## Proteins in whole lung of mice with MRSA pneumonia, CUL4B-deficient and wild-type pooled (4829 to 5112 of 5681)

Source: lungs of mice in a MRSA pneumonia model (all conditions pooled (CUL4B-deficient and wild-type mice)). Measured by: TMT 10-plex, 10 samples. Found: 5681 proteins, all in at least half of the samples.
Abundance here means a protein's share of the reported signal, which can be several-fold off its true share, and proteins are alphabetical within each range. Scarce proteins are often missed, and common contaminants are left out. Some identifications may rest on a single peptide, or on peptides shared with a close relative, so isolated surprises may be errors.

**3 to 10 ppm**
* A430005L14Rik (RIKEN cDNA A430005L14 gene)
* Abcb1b (ATP-dependent translocase ABCB1)
* Acap1 (Arf-GAP with coiled-coil, ANK repeat and PH domain-containing protein 1)
* Acp2 (Lysosomal acid phosphatase)
* Adamtsl2 (ADAMTS-like protein 2)
* Adnp (Activity-dependent neuroprotector homeobox protein)
* Agpat1 (1-acyl-sn-glycerol-3-phosphate acyltransferase alpha)
* Agr3 (Anterior gradient protein 3)
* Akr1b7 (Aldo-keto reductase family 1 member B7)
* Alas1 (5-aminolevulinate synthase)
* Aldh1l2 (Formyltetrahydrofolate dehydrogenase)
* Alg1 (Chitobiosyldiphosphodolichol beta-mannosyltransferase)
* Alg10b (Dolichyl-P-Glc:Glc(2)Man(9)GlcNAc(2)-PP-dolichol alpha-1,2-glucosyltransferase)
* Amacr (Alpha-methylacyl-CoA racemase)
* Ap1s2 (AP complex subunit sigma)
* Ap3m2 (AP-3 complex subunit mu-2)
* Appl2 (DCC-interacting protein 13-beta)
* Arfrp1 (ADP-ribosylation factor-related protein 1)
* Arhgap30 (Rho GTPase-activating protein 30)
* Arhgef26 (Rho guanine nucleotide exchange factor (GEF) 26)
* Arid3a (AT-rich interactive domain-containing protein 3A)
* Arl15 (ADP-ribosylation factor-like protein 15)
* Atp2c1 (Calcium-transporting ATPase)
* Atp5mk (ATP synthase F(0) complex subunit k, mitochondrial)
* Atp6ap2 (Renin receptor)
* Atpif1 (ATP synthase F1 subunit epsilon)
* AU040320 (Expressed sequence AU040320)
* Bbs4 (BBSome complex member BBS4)
* Bcar1 (Breast cancer anti-estrogen resistance protein 1)
* Bcl2l10 (Bcl-2-like protein 10)
* Bdh1 (D-beta-hydroxybutyrate dehydrogenase, mitochondrial)
* Bmpr2 (Bone morphogenetic protein receptor type-2)
* Bnip1 (Vesicle transport protein SEC20)
* C2cd2l (Phospholipid transfer protein C2CD2L)
* Card10 (Caspase recruitment domain-containing protein 10)
* Ccnh (Cyclin-H)
* Cd300lf (CMRF35-like molecule 1)
* Cdk9 (Cyclin-dependent kinase 9)
* Ces2b (Carboxylic ester hydrolase)
* Ciao3 (Cytosolic iron-sulfur assembly component 3)
* Cmah (Cytidine monophosphate-N-acetylneuraminic acid hydroxylase)
* Cmklr1 (Chemerin-like receptor 1)
* Cmtm7 (CKLF-like MARVEL transmembrane domain-containing protein 7)
* Commd2 (COMM domain-containing protein 2)
* Commd7 (COMM domain-containing protein 7)
* Coq10a (Coenzyme Q10A)
* Cox7c (Cytochrome c oxidase subunit 7C, mitochondrial)
* Cradd (Death domain-containing protein CRADD)
* Crebbp (Histone lysine acetyltransferase CREBBP)
* Cyb561 (Transmembrane ascorbate-dependent reductase CYB561)
* Cyp39a1 (24-hydroxycholesterol 7-alpha-hydroxylase)
* Cyp4v2 (Cytochrome P450 4V2)
* D17h6s53e (Uncharacterized protein C6orf47 homolog)
* Dap (Death-associated protein 1)
* Dcakd (Dephospho-CoA kinase domain-containing protein)
* Ddhd2 (Triacylglycerol hydrolase DDHD2)
* Dennd4b (DENN domain-containing protein 4B)
* Dgcr8 (Microprocessor complex subunit DGCR8)
* Dhx40 (RNA helicase)
* Dnal1 (Dynein axonemal light chain 1)
* Dram1 (DNA damage-regulated autophagy modulator protein 1)
* Dvl2 (Segment polarity protein dishevelled homolog DVL-2)
* Ecsit (Evolutionarily conserved signaling intermediate in Toll pathway, mitochondrial)
* Eef1akmt1 (EEF1A lysine methyltransferase 1)
* Eif4ebp2 (Eukaryotic translation initiation factor 4E-binding protein 2)
* Elp2 (Elongator complex protein 2)
* Elp5 (Elongator complex protein 5)
* Fam50a (Protein FAM50A)
* Fbn2 (Fibrillin-2)
* Fbxw11 (F-box/WD repeat-containing protein 11)
* Fndc3b (Fibronectin type III domain-containing protein 3B)
* Ftsj3 (pre-rRNA 2'-O-ribose RNA methyltransferase FTSJ3)
* Gabpb2 (GA-binding protein subunit beta-2)
* Gan (Gigaxonin)
* Gas6 (Growth arrest-specific protein 6)
* Gbp8 (Guanylate-binding protein 8)
* Ggact (Gamma-glutamylaminecyclotransferase)
* Gm20517 (Mediator of RNA polymerase II transcription subunit 20)
* Gm28047 (Cyclic AMP-dependent transcription factor ATF-7)
* Gm43738 (Predicted gene 43738)
* Gmeb2 (Glucocorticoid modulatory element-binding protein 2)
* Golm2 (Protein GOLM2)
* Gosr2 (Golgi SNAP receptor complex member 2)
* Gpalpp1 (GPALPP motifs-containing protein 1)
* Grb14 (Growth factor receptor-bound protein 14)
* Grb7 (Growth factor receptor-bound protein 7)
* Gtf3c3 (General transcription factor IIIC, polypeptide 3)
* H2-Eb1 (H-2 class II histocompatibility antigen, I-E beta chain)
* Haao (3-hydroxyanthranilate 3,4-dioxygenase)
* Hacl1 (2-hydroxyacyl-CoA lyase 1)
* Hif1an (Hypoxia-inducible factor 1-alpha inhibitor)
* Hikeshi (Protein Hikeshi)
* Hook1 (Protein Hook homolog 1)
* Hycc1 (Hyccin)
* Hycc2 (Hyccin 2)
* Ifrd1 (Interferon-related developmental regulator 1)
* Ighv1-22 (Immunoglobulin heavy variable 1-22)
* Ighv1-42 (Immunoglobulin heavy variable V1-42)
* Ighv1-75 (Immunoglobulin heavy variable 1-75)
* Ighv2-5 (Immunoglobulin heavy variable 2-5)
* Ighv5-17 (Immunoglobulin heavy variable 5-17)
* Igkv4-68 (Immunoglobulin kappa variable 4-68)
* Igkv6-32 (Immunoglobulin kappa variable 6-32)
* Ikbkg (NF-kappa-B essential modulator)
* Ints1 (Integrator complex subunit 1)
* Irak3 (Interleukin-1 receptor-associated kinase 3)
* Irgm2 (Immunity-related GTPase family M protein 2)
* Irs1 (Insulin receptor substrate 1)
* Jtb (Protein JTB)
* Kdm2a (Lysine-specific demethylase 2A)
* Khk (Ketohexokinase)
* Kif1b (Kinesin-like protein KIF1B)
* Krr1 (KRR1 small subunit processome component homolog)
* Lipc (Hepatic triacylglycerol lipase)
* Lix1l (LIX1-like protein)
* Lman2l (VIP36-like protein)
* Lpxn (Leupaxin)
* Lrch4 (Leucine-rich repeat and calponin homology domain-containing protein 4)
* Lrmda (Leucine-rich melanocyte differentiation-associated protein)
* Ltn1 (E3 ubiquitin-protein ligase listerin)
* Mab21l4 (Protein mab-21-like 4)
* Map4k3 (Mitogen-activated protein kinase kinase kinase kinase 3)
* Map6 (Microtubule-associated protein 6)
* Mbd3 (Methyl-CpG-binding domain protein 3)
* Mea1 (Male-enhanced antigen 1)
* Micall1 (MICAL-like protein 1)
* Mknk1 (MAP kinase-interacting serine/threonine-protein kinase 1)
* Mmaa (Methylmalonic aciduria type A homolog, mitochondrial)
* Morc3 (MORC family CW-type zinc finger protein 3)
* Mrpl4 (Large ribosomal subunit protein uL4m)
* Mrpl42 (Large ribosomal subunit protein mL42)
* Mrpl58 (Peptidyl-tRNA hydrolase ICT1, mitochondrial)
* Mrps2 (Small ribosomal subunit protein uS2m)
* Mrps22 (Small ribosomal subunit protein mS22)
* Mrps31 (Small ribosomal subunit protein mS31)
* Mrps9 (Small ribosomal subunit protein uS9m)
* mt-Nd2 (NADH-ubiquinone oxidoreductase chain 2)
* Mtmr1 (Myotubularin-related protein 1)
* Mtmr10 (Myotubularin-related protein 10)
* Mtmr14 (Phosphatidylinositol-3,5-bisphosphate 3-phosphatase MTMR14)
* Mtres1 (Mitochondrial transcription rescue factor 1)
* Mug2 (Murinoglobulin-2)
* Myot (Myotilin)
* Mzt1 (Mitotic-spindle organizing protein 1)
* Naa25 (N-alpha-acetyltransferase 25, NatB auxiliary subunit)
* Ndufc2 (NADH dehydrogenase [ubiquinone] 1 subunit C2)
* Nefl (Neurofilament light polypeptide)
* Nos3 (Nitric oxide synthase 3)
* Notch2 (Neurogenic locus notch homolog protein 2)
* Nsun6 (tRNA (cytosine(72)-C(5))-methyltransferase NSUN6)
* Ntaq1 (Protein N-terminal glutamine amidohydrolase)
* Ntmt1 (N-terminal Xaa-Pro-Lys N-methyltransferase 1)
* Nudt22 (Uridine diphosphate glucose pyrophosphatase NUDT22)
* Nup133 (Nuclear pore complex protein Nup133)
* Nup160 (Nuclear pore complex protein Nup160)
* Nup35 (Nucleoporin NUP35)
* Oard1 (ADP-ribose glycohydrolase OARD1)
* Oasl2 (2'-5'-oligoadenylate synthase-like protein 2)
* Obsl1 (Obscurin-like protein 1)
* Ociad2 (OCIA domain-containing protein 2)
* Orai1 (Calcium release-activated calcium channel protein 1)
* Os9 (Protein OS-9)
* P3h3 (Prolyl 3-hydroxylase 3)
* Pabir1 (P2R1A-PPP2R2A-interacting phosphatase regulator 1)
* Pacs2 (Phosphofurin acidic cluster sorting protein 2)
* Padi2 (Protein-arginine deiminase type-2)
* Pak1 (Non-specific serine/threonine protein kinase)
* Pard3 (Pard3 protein)
* Pbx1 (Pre-B-cell leukemia transcription factor 1)
* Pcbp3 (Poly(rC)-binding protein 3)
* Pcdhgc3 (Protocadherin gamma C3)
* Pcp4l1 (Purkinje cell protein 4-like protein 1)
* Pde6d (Retinal rod rhodopsin-sensitive cGMP 3',5'-cyclic phosphodiesterase subunit delta)
* Pdxp (Chronophin)
* Phax (Phosphorylated adapter RNA export protein)
* Pja2 (E3 ubiquitin-protein ligase Praja-2)
* Plat (Tissue-type plasminogen activator)
* Plcxd3 (PI-PLC X domain-containing protein 3)
* Pnp2 (Purine nucleoside phosphorylase)
* Podn (Podocan)
* Poglut2 (Protein O-glucosyltransferase 2)
* Polr2k (DNA-directed RNA polymerases I, II, and III subunit RPABC4)
* Ppip5k2 (Inositol hexakisphosphate and diphosphoinositol-pentakisphosphate kinase 2)
* Ppp1r14c (Protein phosphatase 1 regulatory subunit 14C)
* Prkcb (Protein kinase C beta type)
* Prnp (Major prion protein)
* Ptcd3 (Small ribosomal subunit protein mS39)
* Ptpra (Receptor-type tyrosine-protein phosphatase alpha)
* Ptprj (Protein-tyrosine-phosphatase)
* Pum2 (Pumilio homolog 2)
* Q9D9C7 (Uncharacterized protein C3orf62 homolog)
* Qtrt2 (Queuine tRNA-ribosyltransferase accessory subunit 2)
* R3hdm1 (R3H domain-containing 1)
* Rab13 (Ras-related protein Rab-13)
* Ranbp10 (Ran-binding protein 10)
* Rapgef6 (Rap guanine nucleotide exchange factor (GEF) 6)
* Rbm27 (RNA-binding protein 27)
* Rfc1 (Replication factor C subunit 1)
* Rfc4 (Replication factor C subunit 4)
* Rin2 (Ras and Rab interactor 2)
* Rnf146 (E3 ubiquitin-protein ligase RNF146)
* Rpf2 (Ribosome production factor 2 homolog)
* Rprd2 (Regulation of nuclear pre-mRNA domain-containing protein 2)
* Rptor (Regulatory-associated protein of mTOR)
* Rsl1d1 (Ribosomal L1 domain-containing protein 1)
* Sap30 (Histone deacetylase complex subunit SAP30)
* Sars2 (Serine--tRNA ligase, mitochondrial)
* Scamp4 (Secretory carrier-associated membrane protein 4)
* Sec14l1 (SEC14-like protein 1)
* Selenbp2 (Selenium-binding protein 2)
* Selenoi (Ethanolaminephosphotransferase 1)
* Selenos (Selenoprotein S)
* Selplg (P-selectin glycoprotein ligand 1)
* Sh3rf1 (E3 ubiquitin-protein ligase SH3RF1)
* Sharpin (Sharpin)
* Slain2 (SLAIN motif-containing protein 2)
* Slc12a4 (Solute carrier family 12 member 4)
* Slc25a42 (Mitochondrial coenzyme A transporter SLC25A42)
* Slc27a1 (Long-chain fatty acid transport protein 1)
* Slc2a4 (Solute carrier family 2, facilitated glucose transporter member 4)
* Slirp (SRA stem-loop-interacting RNA-binding protein, mitochondrial)
* Smpdl3a (Cyclic GMP-AMP phosphodiesterase SMPDL3A)
* Smurf2 (E3 ubiquitin-protein ligase SMURF2)
* Snrk (SNF-related serine/threonine-protein kinase)
* Snx15 (Sorting nexin-15)
* Spp2 (Secreted phosphoprotein 24)
* Sptlc1 (Serine palmitoyltransferase 1)
* Srgn (Serglycin)
* Stk38l (Serine/threonine-protein kinase 38-like)
* Stx3 (Syntaxin-3)
* Sumf1 (Formylglycine-generating enzyme)
* Synj2bp (Synaptojanin-2-binding protein)
* Tacstd2 (Tumor-associated calcium signal transducer 2)
* Tbxas1 (Thromboxane-A synthase)
* Tdrd7 (Tudor domain-containing protein 7)
* Terf2ip (Telomeric repeat-binding factor 2-interacting protein 1)
* Tgfbr2 (TGF-beta receptor type-2)
* Them4 (Acyl-coenzyme A thioesterase THEM4)
* Timp1 (Metalloproteinase inhibitor 1)
* Tinagl1 (Tubulointerstitial nephritis antigen-like)
* Tk2 (Thymidine kinase 2, mitochondrial)
* Tmem176b (Transmembrane protein 176B)
* Tmem214 (Transmembrane protein 214)
* Tmem230 (Transmembrane protein 230)
* Tnfaip8l2 (Tumor necrosis factor alpha-induced protein 8-like protein 2)
* Tnfrsf1a (Tumor necrosis factor receptor superfamily member 1A)
* Tnnt2 (Troponin T, cardiac muscle)
* Trabd (TraB domain-containing protein)
* Traf6 (TNF receptor-associated factor 6)
* Trafd1 (TRAF-type zinc finger domain-containing protein 1)
* Tram1 (Translocating chain-associated membrane protein 1)
* Trappc10 (Trafficking protein particle complex subunit 10)
* Trappc13 (Trafficking protein particle complex subunit 13)
* Trarg1 (Trafficking regulator of GLUT4 1)
* Trmu (Mitochondrial tRNA-specific 2-thiouridylase 1)
* Tspan18 (Tetraspanin-18)
* Ttc12 (Tetratricopeptide repeat protein 12)
* Ttc32 (Tetratricopeptide repeat protein 32)
* Ttc7b (Tetratricopeptide repeat protein 7B)
* Tusc2 (Tumor suppressor candidate 2)
* Txlng (Gamma-taxilin)
* Txnl4a (Thioredoxin-like protein 4A)
* Ube2e1 (Ubiquitin-conjugating enzyme E2 E1)
* Ube2q1 (Ubiquitin-conjugating enzyme E2 Q1)
* Uckl1 (Uridine-cytidine kinase-like 1)
* Usp3 (Ubiquitin carboxyl-terminal hydrolase)
* Vamp7 (Vesicle-associated membrane protein 7)
* Vipas39 (Spermatogenesis-defective protein 39 homolog)
* Virma (Protein virilizer homolog)
* Vma22 (Vacuolar ATPase assembly protein VMA22)
* Vmn1r229 (Vomeronasal type-1 receptor)
* Vmp1 (Vacuole membrane protein 1)
* Vti1a (Vesicle transport through interaction with t-SNAREs homolog 1A)
* Wdr43 (WD repeat-containing protein 43)
* Wdr47 (WD repeat-containing protein 47)
* Wfs1 (Wolframin)
* Yipf4 (Protein YIPF4)
* Ythdc1 (YTH domain-containing protein 1)
* Zc3h7b (Zinc finger CCCH type-containing 7B)
* Zc3hc1 (Nuclear-interacting partner of ALK)
* Zeb1 (Zinc finger E-box-binding homeobox 1)
* Zfyve19 (Abscission/NoCut checkpoint regulator)
* Znf281 (Zinc finger protein 281)
* Znf830 (Zinc finger protein 830)